Os05g0539400 Beta-galactosidase 8, Oryza sativa

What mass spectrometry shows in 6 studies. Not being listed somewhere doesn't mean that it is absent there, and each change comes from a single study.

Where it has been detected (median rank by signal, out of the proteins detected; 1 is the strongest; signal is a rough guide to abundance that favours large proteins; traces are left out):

* seed — rank 2200 of 6000 (1 study)
* leaf (Oryza sativa with Magnaporthe oryzae) — rank 1600 of 2300 (1 study)
* shoot (Oryza sativa with Rhizoctonia solani) — rank 2200 of 4300 (1 study)
* shoot — rank 2300 of 4300 (1 study)
* leaf — rank 4200 of 7500 (5 studies, 1500 to 5700)

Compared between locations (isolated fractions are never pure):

* seed vs leaf, in Oryza sativa: 2.6-fold higher (n=3)